## Nt5e 5'-nucleotidase, Rattus norvegicus

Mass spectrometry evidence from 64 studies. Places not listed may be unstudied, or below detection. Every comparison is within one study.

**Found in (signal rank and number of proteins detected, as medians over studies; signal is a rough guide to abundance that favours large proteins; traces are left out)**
Sertoli cells | #120 of 4400 (1 study)
bone marrow mesenchymal stromal cells | #190 of 7300 (1 study)
astrocytes | #140 of 780 (1 study)
cardiomyocyte-neuron co-culture | #340 of 2500 (1 study)
biotube graft | #360 of 1600 (1 study)
NR8383 cells | #980 of 6000 (1 study)
right atrium | #1200 of 5700 (1 study)
left ventricle | #1200 of 5400 (1 study)
submandibular gland | #1200 of 4700 (1 study)
spermatocytes | #1100 of 4300 (1 study)
left atrium | #1300 of 5600 (1 study)
heart left ventricle | #1000 of 3300 (4 studies, 760 to 1600)
atrial cardiomyocytes | #1200 of 4400 (1 study)
cardiomyocytes | #1200 of 4700 (2 studies, 910 to 1500)
kidney tubules | #1400 of 5900 (1 study)
urine | #820 of 1900 (1 study)
skeletal muscle | #970 of 2600 (2 studies, 700 to 1200)
glomerulus | #1500 of 6200 (1 study)
kidney | #1300 of 4000 (6 studies, 670 to 1700)
liver | #1200 of 3300 (12 studies, middle half 1100 to 1300)
spermatids | #1400 of 4200 (1 study)
spleen | #1100 of 2600 (1 study)
right ventricle | #1600 of 5300 (1 study)
heart | #1000 of 2100 (9 studies, middle half 870 to 1200)
testis | #1300 of 3000 (4 studies, 750 to 1900)
NR8383 macrophages | #860 of 1300 (1 study)
R28 cells | #1700 of 4200 (1 study)
heart ventricle | #1200 of 2100 (1 study)
cochlea | #1300 of 2000 (1 study)
lateral septum | #1800 of 3800 (1 study)
hippocampus | #2700 of 8000 (3 studies, 2300 to 2900)
prostate | #1900 of 3900 (1 study)
brain | #1900 of 3400 (4 studies, 1300 to 2700)
spinal cord | #2400 of 5500 (2 studies, 1900 to 2900)
lung | #2500 of 5100 (3 studies, 1500 to 2600)
nucleus accumbens | #3000 of 5900 (2 studies, 3000 to 3100)
neurointermediate lobe of pituitary | #4000 of 7400 (2 studies, 3600 to 4400)
INS-1 cells | #3500 of 5000 (1 study)
heart primordium | #4900 of 7200 (1 study)
primitive heart tube | #5000 of 7100 (1 study)
INS-1E cells | #7000 of 10000 (1 study)

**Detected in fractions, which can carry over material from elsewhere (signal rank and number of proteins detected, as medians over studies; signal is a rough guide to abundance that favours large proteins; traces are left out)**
cardiomyocytes, membranes and myofilaments | #150 of 1500 (1 study)
spermatids, manchette | #310 of 1700 (1 study)
cortical neurons, cell surface | #240 of 830 (1 study)
right ventricle, mitochondria | #570 of 2500 (1 study)
liver, microsomes | #920 of 5400 (1 study)

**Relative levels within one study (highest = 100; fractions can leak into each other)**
heart 100, liver 89, testis 87, kidney 85, down to lung 20
microvascular fragment spheroids 100, angiotumoroids 16

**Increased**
angiotumoroid (tumor cells plus microvascular fragments) vs tumor cell spheroid — angiotumoroids of primary rat breast tumor cells co-cultured with adipose-derived microvascular fragments in low-attachment culture vs spheroids of primary rat breast tumor cells grown in low-attachment culture — quantified only in Angiotumoroid (n=4)
Torin1 vs untreated, wild type — rat RCS chondrosarcoma cells — 1.8-fold (n=4)
Torin1 vs untreated, Fam134a knockout — rat RCS chondrosarcoma cells — 1.6-fold (n=4)

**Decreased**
angiotumoroid (tumor cells plus microvascular fragments) vs microvascular fragment spheroid — angiotumoroids of primary rat breast tumor cells co-cultured with adipose-derived microvascular fragments in low-attachment culture vs spheroids of rat adipose-derived microvascular fragments grown in low-attachment culture — 5.8-fold (n=4)
NHE6 knockout vs wild type — hippocampus of 8.5-month-old male rats — 2-fold (n=7)

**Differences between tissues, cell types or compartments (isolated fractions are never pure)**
C6 glioma cells vs astrocytes — Rattus norvegicus — 4.2-fold lower (n=11)
nucleus vs total lysate — Rattus norvegicus INS-1E cells — 3.7-fold higher (n=3)
kidney vs lung — Rattus norvegicus — 4.5-fold higher (n=8, technical repeats)
liver vs brain — Rattus norvegicus — 3.7-fold higher (n=8, technical repeats)
lung vs kidney — Rattus norvegicus — 2.4-fold lower (n=4)
skeletal muscle vs liver, both fresh frozen — Rattus norvegicus — 2-fold lower (n=4)